== Hydroxyacylglutathione hydrolase, mitochondrial (HAGH), Macaca mulatta ==

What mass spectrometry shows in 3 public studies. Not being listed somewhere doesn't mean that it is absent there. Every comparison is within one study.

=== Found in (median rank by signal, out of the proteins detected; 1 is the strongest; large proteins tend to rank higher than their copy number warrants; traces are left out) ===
* liver; no. 390 of 4900 (1 study)
* kidney; no. 480 of 5900 (1 study)
* supramarginal gyrus; no. 510 of 6200 (1 study)
* hypothalamus; no. 530 of 6100 (1 study)
* pancreas; no. 500 of 5300 (1 study)
* pituitary gland; no. 600 of 7200 (1 study)
* frontal pole; no. 620 of 6000 (1 study)
* hippocampus; no. 610 of 5800 (1 study)
* skeletal muscle; no. 430 of 2000 (1 study)
* heart; no. 550 of 3300 (1 study)
* femoral artery; no. 580 of 3500 (1 study)
* seminal plasma; no. 430 of 1600 (1 study)
* carotid artery; no. 750 of 4500 (1 study)
* aortic arch; no. 810 of 4800 (1 study)
* stomach; no. 980 of 6600 (1 study)
* adrenal gland; no. 1000 of 7100 (1 study)
* dorsolateral prefrontal cortex; no. 470 of 1100 (1 study)
* fallopian tube; no. 1200 of 6400 (1 study)
* skin of back; no. 1100 of 5300 (1 study)
* entorhinal cortex; no. 590 of 1300 (1 study)
* lung; no. 1300 of 6200 (1 study)
* femoral vein; no. 980 of 3300 (1 study)
* facial skin; no. 1000 of 3400 (1 study)
* thymus; no. 1400 of 6800 (1 study)
* primary visual cortex; no. 650 of 1200 (1 study)
* duodenum; no. 1400 of 5900 (1 study)
* ileocecum; no. 1400 of 5300 (1 study)
* cecum; no. 1500 of 6500 (1 study)
* spleen; no. 1800 of 6400 (1 study)
* ovary; no. 1700 of 4400 (1 study)
* uterus; no. 2300 of 4800 (1 study)